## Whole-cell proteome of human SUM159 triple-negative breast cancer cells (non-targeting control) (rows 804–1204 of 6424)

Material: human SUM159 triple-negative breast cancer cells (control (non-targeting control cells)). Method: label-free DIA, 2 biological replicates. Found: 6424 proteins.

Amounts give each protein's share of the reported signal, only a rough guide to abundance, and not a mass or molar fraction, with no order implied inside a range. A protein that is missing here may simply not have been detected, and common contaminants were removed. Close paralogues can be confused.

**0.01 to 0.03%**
gene	name
ACAT1	Acetyl-CoA acetyltransferase, mitochondrial
ACP1	Low molecular weight phosphotyrosine protein phosphatase
ACSL3	Fatty acid CoA ligase Acsl3
ACTC1/ACTA1	Actin, alpha cardiac muscle 1
ADGRE5	Adhesion G protein-coupled receptor E5
ADK	Adenosine kinase
AIFM1	Apoptosis-inducing factor 1, mitochondrial
AKAP8L	A-kinase anchor protein 8-like
AKR1B1	Aldo-keto reductase family 1 member B1
AKT1S1	Proline-rich AKT1 substrate 1
ALDH9A1	4-trimethylaminobutyraldehyde dehydrogenase
ANAPC7	Anaphase-promoting complex subunit 7
ANP32CP/ANP32A	Putative uncharacterized protein ANP32CP
ANP32E	Acidic leucine-rich nuclear phosphoprotein 32 family member E
ANPEP	Aminopeptidase N
ANXA11	Annexin A11
ANXA6	Annexin A6
AP1M1	AP-1 complex subunit mu-1
AP2A2	AP-2 complex subunit alpha-2
AP2M1	AP-2 complex subunit mu
AP3B1	AP-3 complex subunit beta-1
APEH	Acylamino-acid-releasing enzyme
API5	Apoptosis inhibitor 5
APMAP	Adipocyte plasma membrane-associated protein
AQR	RNA helicase aquarius
ARHGAP1	Rho GTPase-activating protein 1
ARHGAP18	Rho GTPase-activating protein 18
ARHGEF1	Rho guanine nucleotide exchange factor 1
ARL2	ADP-ribosylation factor-like protein 2
ARL3	ADP-ribosylation factor-like protein 3
ARPC1A	Actin-related protein 2/3 complex subunit 1A
ATP2A2	Sarcoplasmic/endoplasmic reticulum calcium ATPase 2
ATP5F1C	ATP synthase F(1) complex subunit gamma, mitochondrial
ATP6V1G1	V-type proton ATPase subunit G 1
BAG6	Large proline-rich protein BAG6
BCAT1	Branched-chain-amino-acid aminotransferase, cytosolic
BPNT1	3'(2'),5'-bisphosphate nucleotidase 1
BSG	Basigin
BYSL	Bystin
BZW1	eIF5-mimic protein 2
CASP6	Caspase-6
CAST	Calpastatin
CAT	Catalase
CAVIN2	Caveolae-associated protein 2
CCAR1	Cell division cycle and apoptosis regulator protein 1
CCDC47	PAT complex subunit CCDC47
CDC25B	M-phase inducer phosphatase 2
CDC5L	Cell division cycle 5-like protein
CDC73	Parafibromin
CDK9	Cyclin-dependent kinase 9
CKAP5	Cytoskeleton-associated protein 5
CLASP2	CLIP-associating protein 2
CLIC4	Chloride intracellular channel protein 4
CLNS1A	Methylosome subunit pICln
CLTB	Clathrin light chain B
CLUH	Clustered mitochondria protein homolog
CMC2	COX assembly mitochondrial protein 2 homolog
COPS2	COP9 signalosome complex subunit 2
COPS4	COP9 signalosome complex subunit 4
COPS7A	COP9 signalosome complex subunit 7a
COPS7B	COP9 signalosome complex subunit 7b
COPZ1	Coatomer subunit zeta-1
CORO1C	Coronin-1C
COTL1	Coactosin-like protein
CPNE1	Copine-1
CPSF4	Cleavage and polyadenylation specificity factor subunit 4
CRKL	Crk-like protein
CSE1L	Exportin-2
CSRP2	Cysteine and glycine-rich protein 2
CSTF1	Cleavage stimulation factor subunit 1
CSTF3	Cleavage stimulation factor subunit 3
CTBP1	C-terminal-binding protein 1
CTBP2	C-terminal-binding protein 2
CTNNA1	Catenin alpha-1
CTNNB1	Catenin beta-1
CTNND1	Catenin delta-1
CTSZ	Cathepsin Z
CUL1	Cullin-1
CUTC	Copper homeostasis protein cutC homolog
CYB5R3	NADH-cytochrome b5 reductase 3
DCAF13	DDB1- and CUL4-associated factor 13
DCTD	Deoxycytidylate deaminase
DCTN2	Dynactin subunit 2
DCTN3	Dynactin subunit 3
DCXR	L-xylulose reductase
DDT	D-dopachrome decarboxylase
DDX20	Probable ATP-dependent RNA helicase DDX20
DDX23	Probable ATP-dependent RNA helicase DDX23
DDX39A	ATP-dependent RNA helicase DDX39A
DDX50	ATP-dependent RNA helicase DDX50
DHX16	Pre-mRNA-splicing factor ATP-dependent RNA helicase DHX16
DHX29	ATP-dependent RNA helicase DHX29
DHX36	ATP-dependent DNA/RNA helicase DHX36
DIABLO	Diablo IAP-binding mitochondrial protein
DIMT1	Dimethyladenosine transferase
DNAJB1	DnaJ homolog subfamily B member 1
DNAJC3	DnaJ homolog subfamily C member 3
DNAJC9	DnaJ homolog subfamily C member 9
DNM1L	Dynamin-1-like protein
DNM2	Dynamin-2
DNPEP	Aspartyl aminopeptidase
DUS3L	tRNA-dihydrouridine(47) synthase [NAD(P)(+)]-like
DUSP3	Dual specificity protein phosphatase 3
DYNC1LI2	Cytoplasmic dynein 1 light intermediate chain 2
ECHS1	Enoyl-CoA hydratase, mitochondrial
EDC4	Enhancer of mRNA-decapping protein 4
EEA1	Early endosome antigen 1
EHD1	EH domain-containing protein 1
EHD4	EH domain-containing protein 4
EIF2B4	Translation initiation factor eIF2B subunit delta
EMC2	ER membrane protein complex subunit 2
ENAH	Protein enabled homolog
ENSA	Alpha-endosulfine
EPB41L2	Band 4.1-like protein 2
ERH	Enhancer of rudimentary homolog
ETFA	Electron transfer flavoprotein subunit alpha, mitochondrial
EXOSC10	Exosome complex component 10
EXOSC4	Exosome complex component RRP41
EXOSC5	Exosome complex component RRP46
EXOSC9	Exosome complex component RRP45
FAF1	FAS-associated factor 1
FAM120A	Constitutive coactivator of PPAR-gamma-like protein 1
FAM98A	Protein FAM98A
FARSA	Phenylalanine--tRNA ligase alpha subunit
FIP1L1	Pre-mRNA 3'-end-processing factor FIP1
FKBP2	Peptidyl-prolyl cis-trans isomerase FKBP2
FRG1	Protein FRG1
FUBP3	Far upstream element-binding protein 3
GABPA	GA-binding protein alpha chain
GALK1	Galactokinase
GALNT2	Polypeptide N-acetylgalactosaminyltransferase 2
GAPVD1	GTPase-activating protein and VPS9 domain-containing protein 1
GATAD2B	Transcriptional repressor p66-beta
GEMIN5	Gem-associated protein 5
GLB1	Beta-galactosidase
GLOD4	Glyoxalase domain-containing protein 4
GLUD1	Glutamate dehydrogenase 1, mitochondrial
GMFB	Glia maturation factor beta
GNPDA2	Glucosamine-6-phosphate deaminase 2
GNS	N-acetylglucosamine-6-sulfatase
GRPEL1	GrpE protein homolog 1, mitochondrial
GSDME	Gasdermin-E
GTF3C3	General transcription factor 3C polypeptide 3
H1-3	Histone H1.3
HADHA	Trifunctional enzyme subunit alpha, mitochondrial
HCFC1	Host cell factor 1
HDGF	Hepatoma-derived growth factor
HEATR1	HEAT repeat-containing protein 1
HEATR3	HEAT repeat-containing protein 3
HK2	Hexokinase-2
HM13	Signal peptide peptidase
HMGB2	High mobility group protein B2
HMGB3	High mobility group protein B3
HNRNPA0	Heterogeneous nuclear ribonucleoprotein A0
HNRNPD	Heterogeneous nuclear ribonucleoprotein D0
HNRNPF	Heterogeneous nuclear ribonucleoprotein F
HUWE1	E3 ubiquitin-protein ligase HUWE1
IFI16	Gamma-interferon-inducible protein 16
IK	Protein Red
IKBIP	Inhibitor of nuclear factor kappa-B kinase-interacting protein
IMPA1	Inositol monophosphatase 1
IMPDH1	Inosine-5'-monophosphate dehydrogenase 1
IPO4	Importin-4
ISOC1	Isochorismatase domain-containing protein 1
ITGB1	Integrin beta-1
KPNA3	Importin subunit alpha-4
KPNA6	Importin subunit alpha-7
LAMTOR2	Ragulator complex protein LAMTOR2
LAP3	Cytosol aminopeptidase
LGALS1	Galectin-1
LGALS3BP	Galectin-3-binding protein
LRRC40	Leucine-rich repeat-containing protein 40
LRRFIP1	Leucine-rich repeat flightless-interacting protein 1
LSM8	U6 snRNA-associated Sm-like protein LSm8
LUC7L	Putative RNA-binding protein Luc7-like 1
LUC7L3	Luc7-like protein 3
MAD2L1	Mitotic spindle assembly checkpoint protein MAD2A
MAK16	Protein MAK16 homolog
MAP1B	Microtubule-associated protein 1B
MAP2K2	Dual specificity mitogen-activated protein kinase kinase 2
MDN1	Midasin
ME1	NADP-dependent malic enzyme
MPRIP	Myosin phosphatase Rho-interacting protein
MRE11	Double-strand break repair protein MRE11
MRPL12	Large ribosomal subunit protein bL12m
MRPL45	Large ribosomal subunit protein mL45
MRPS23	Small ribosomal subunit protein mS23
MRPS26	Small ribosomal subunit protein mS26
MRTO4	mRNA turnover protein 4 homolog
MSH6	DNA mismatch repair protein Msh6
MVP	Major vault protein
MYBBP1A	Myb-binding protein 1A
MYH10	Myosin-10
NACA	Nascent polypeptide-associated complex subunit alpha, muscle-specific form
NAP1L4	Nucleosome assembly protein 1-like 4
NAPA	Alpha-soluble NSF attachment protein
NAXE	NAD(P)H-hydrate epimerase
NCAPD2	Condensin complex subunit 1
NCBP1	Nuclear cap-binding protein subunit 1
NCBP2	Nuclear cap-binding protein subunit 2
NCK1	SH2/SH3 adapter protein NCK1
NCLN	BOS complex subunit NCLN
NCOA5	Nuclear receptor coactivator 5
NDUFAF2	NADH dehydrogenase [ubiquinone] 1 alpha subcomplex assembly factor 2
NEK9	Serine/threonine-protein kinase Nek9
NFIC	Nuclear factor 1 C-type
NIBAN2	Protein Niban 2
NIF3L1	NIF3-like protein 1
NIP7	60S ribosome subunit biogenesis protein NIP7 homolog
NIT2	Omega-amidase NIT2
NOMO2	BOS complex subunit NOMO2
NOP56	Nucleolar protein 56
NRDC	Nardilysin
NSA2	Ribosome biogenesis protein NSA2 homolog
NSF	Vesicle-fusing ATPase
NSFL1C	NSFL1 cofactor p47
NSUN5	28S rRNA (cytosine-C(5))-methyltransferase
NUDCD1	NudC domain-containing protein 1
NUP107	Nuclear pore complex protein Nup107
NUP133	Nuclear pore complex protein Nup133
NUP153	Nuclear pore complex protein Nup153
NUP160	Nuclear pore complex protein Nup160
NUP188	Nucleoporin NUP188
NUP205	Nuclear pore complex protein Nup205
NUP35	Nucleoporin NUP35
NUP58	Nucleoporin p58/p45
NUP85	Nuclear pore complex protein Nup85
NUP88	Nuclear pore complex protein Nup88
P3H1	Prolyl 3-hydroxylase 1
PACSIN2	Protein kinase C and casein kinase substrate in neurons protein 2
PAFAH1B1	Platelet-activating factor acetylhydrolase IB subunit beta
PAFAH1B3	Platelet-activating factor acetylhydrolase IB subunit alpha1
PAGE5	P antigen family member 5
PAK2	Serine/threonine-protein kinase PAK 2
PALLD	Palladin
PAPOLA	Poly(A) polymerase alpha
PCID2	PCI domain-containing protein 2
PCMT1	Protein-L-isoaspartate(D-aspartate) O-methyltransferase
PCNP	PEST proteolytic signal-containing nuclear protein
PDCD10	Programmed cell death protein 10
PDHA1	Pyruvate dehydrogenase E1 component subunit alpha, somatic form, mitochondrial
PEA15	Astrocytic phosphoprotein PEA-15
PEF1	Peflin
PFAS	Phosphoribosylformylglycinamidine synthase
PFKM	ATP-dependent 6-phosphofructokinase, muscle type
PGM1	Phosphoglucomutase-1
PGP	Glycerol-3-phosphate phosphatase
PICALM	Phosphatidylinositol-binding clathrin assembly protein
PIGT	GPI-anchor transamidase component PIGT
PIN1	Peptidyl-prolyl cis-trans isomerase NIMA-interacting 1
PML	Protein PML
PNPO	Pyridoxine-5'-phosphate oxidase
POFUT1	GDP-fucose protein O-fucosyltransferase 1
POLA2	DNA polymerase alpha subunit B
POLR1A	DNA-directed RNA polymerase I subunit RPA1
POLR1E	DNA-directed RNA polymerase I subunit RPA49
POLR2A	DNA-directed RNA polymerase II subunit RPB1
POTEI	POTE ankyrin domain family member I
PPID	Peptidyl-prolyl cis-trans isomerase D
PPIH	Peptidyl-prolyl cis-trans isomerase H
PPIL1	Peptidyl-prolyl cis-trans isomerase-like 1
PPP1R18	Phostensin
PREP	Prolyl endopeptidase
PRMT3	Protein arginine N-methyltransferase 3
PRPF31	U4/U6 small nuclear ribonucleoprotein Prp31
PRPF6	Pre-mRNA-processing factor 6
PRRC2A	Protein PRRC2A
PSIP1	PC4 and SFRS1-interacting protein
PSMB2	Proteasome subunit beta type-2
PSMB8	Proteasome subunit beta type-8
PSME2	Proteasome activator complex subunit 2
PSPH	Phosphoserine phosphatase
PTBP3	Polypyrimidine tract-binding protein 3
PTGES2	Prostaglandin E synthase 2
PTMS	Parathymosin
PTPN11	Tyrosine-protein phosphatase non-receptor type 11
PUM1	Pumilio homolog 1
PUM3	Pumilio homolog 3
PURB	Transcriptional regulator protein Pur-beta
PUS1	Pseudouridylate synthase 1 homolog
PVR	Poliovirus receptor
QARS1	Glutamine--tRNA ligase
QDPR	Dihydropteridine reductase
RAB14	Ras-related protein Rab-14
RAB2A/RAB2B	Ras-related protein Rab-2A
RAB5C	Ras-related protein Rab-5C
RAB6A	Ras-related protein Rab-6A
RABGGTB	Geranylgeranyl transferase type-2 subunit beta
RAI14	Ankycorbin
RANBP3	Ran-binding protein 3
RAVER1	Ribonucleoprotein PTB-binding 1
RBM10	RNA-binding protein 10
RCN1	Reticulocalbin-1
RECQL	ATP-dependent DNA helicase Q1
RFC2	Replication factor C subunit 2
RIOX2	Ribosomal oxygenase 2
RNMT	mRNA cap guanine-N(7) methyltransferase
RPA2	Replication protein A 32 kDa subunit
RPIA	Ribose-5-phosphate isomerase
RPL23	Large ribosomal subunit protein uL14
RPL27	Large ribosomal subunit protein eL27
RPL37A	Large ribosomal subunit protein eL43
RPL7L1	Ribosomal protein uL30-like
RPL8	Large ribosomal subunit protein uL2
RPRD1B	Regulation of nuclear pre-mRNA domain-containing protein 1B
RPS15	Small ribosomal subunit protein uS19
RPS17	Small ribosomal subunit protein eS17
RPS24	Small ribosomal subunit protein eS24
RPS5	Small ribosomal subunit protein uS7
RRP1	Ribosomal RNA processing protein 1 homolog A
RRP15	RRP15-like protein
RRP9	U3 small nucleolar RNA-interacting protein 2
S100A10	Protein S100-A10
S100A13	Protein S100-A13
SAAL1	Protein SAAL1
SARS1	Serine--tRNA ligase, cytoplasmic
SART1	U4/U6.U5 tri-snRNP-associated protein 1
SCAF11	Protein SCAF11
SCAMP3	Secretory carrier-associated membrane protein 3
SCYL1	N-terminal kinase-like protein
SEC23A	Protein transport protein Sec23A
SEC23IP	SEC23-interacting protein
SEC24C	Protein transport protein Sec24C
SEPTIN11	Septin-11
SF3A3	Splicing factor 3A subunit 3
SH3KBP1	SH3 domain-containing kinase-binding protein 1
SHC1	SHC-transforming protein 1
SLAIN2	SLAIN motif-containing protein 2
SLC1A5	Neutral amino acid transporter B(0)
SLIRP	SRA stem-loop-interacting RNA-binding protein, mitochondrial
SLK	STE20-like serine/threonine-protein kinase
SLTM	SAFB-like transcription modulator
SMAD5	Mothers against decapentaplegic homolog 5
SMC2	Structural maintenance of chromosomes protein 2
SMC3	Structural maintenance of chromosomes protein 3
SMCHD1	Structural maintenance of chromosomes flexible hinge domain-containing protein 1
SMN1	Survival motor neuron protein
SNX1	Sorting nexin-1
SOD2	Superoxide dismutase [Mn], mitochondrial
SPAG9	C-Jun-amino-terminal kinase-interacting protein 4
SPART	Spartin
SPCS3	Signal peptidase complex subunit 3
SRA1	Steroid receptor RNA activator 1
SRP68	Signal recognition particle subunit SRP68
STAT1	Signal transducer and activator of transcription 1-alpha/beta
STX4	Syntaxin-4
SUGT1	Protein SGT1 homolog
SUPT6H	Transcription elongation factor SPT6
SYAP1	Synapse-associated protein 1
SYMPK	Symplekin
TCEA1	Transcription elongation factor A protein 1
THOC1	THO complex subunit 1
THOC3	THO complex subunit 3
THOP1	Thimet oligopeptidase
TIMM8A	Mitochondrial import inner membrane translocase subunit Tim8 A
TMX1	Thioredoxin-related transmembrane protein 1
TOP2B	DNA topoisomerase 2-beta
TOR1AIP1	Torsin-1A-interacting protein 1
TPP2	Tripeptidyl-peptidase 2
TRIM25	E3 ubiquitin/ISG15 ligase TRIM25
TRIP13	Pachytene checkpoint protein 2 homolog
TUBB3	Tubulin beta-3 chain
TUBG1	Tubulin gamma-1 chain
TXNDC12	Thioredoxin domain-containing protein 12
TXNRD1	Thioredoxin reductase 1, cytoplasmic
TYMP	Thymidine phosphorylase
UBA6	Ubiquitin-like modifier-activating enzyme 6
UBE2D3	Ubiquitin-conjugating enzyme E2 D3
UBE2K	Ubiquitin-conjugating enzyme E2 K
UBFD1	Ubiquitin domain-containing protein UBFD1
UBLCP1	Ubiquitin-like domain-containing CTD phosphatase 1
UBR4	E3 ubiquitin-protein ligase UBR4
UCHL5	Ubiquitin carboxyl-terminal hydrolase isozyme L5
UGGT1	UDP-glucose:glycoprotein glucosyltransferase 1
UMPS	Uridine 5'-monophosphate synthase
URB2	Unhealthy ribosome biogenesis protein 2 homolog
USO1	General vesicular transport factor p115
USP39	Ubiquitin carboxyl-terminal hydrolase 39
USP5	Ubiquitin carboxyl-terminal hydrolase 5
USP9X	Ubiquitin carboxyl-terminal hydrolase 9X
UTP14A	U3 small nucleolar RNA-associated protein 14 homolog A
UTP18	U3 small nucleolar RNA-associated protein 18 homolog
VAPA	Vesicle-associated membrane protein-associated protein A
VASP	Vasodilator-stimulated phosphoprotein
VDAC2	Non-selective voltage-gated ion channel VDAC2
VPS35	Vacuolar protein sorting-associated protein 35
VPS4A	Vacuolar protein sorting-associated protein 4A
WARS1	Tryptophan--tRNA ligase, cytoplasmic
WBP11	WW domain-binding protein 11
WDR3	WD repeat-containing protein 3
WDR43	WD repeat-containing protein 43
WDR74	WD repeat-containing protein 74
WDR77	Methylosome protein WDR77
XPO5	Exportin-5
XPOT	Exportin-T
XRCC1	DNA repair protein XRCC1
ZC3H4	Zinc finger CCCH domain-containing protein 4
ZC3HAV1	Zinc finger CCCH-type antiviral protein 1
ZFR	Zinc finger RNA-binding protein
ZNF207	BUB3-interacting and GLEBS motif-containing protein ZNF207
ZRANB2	Zinc finger Ran-binding domain-containing protein 2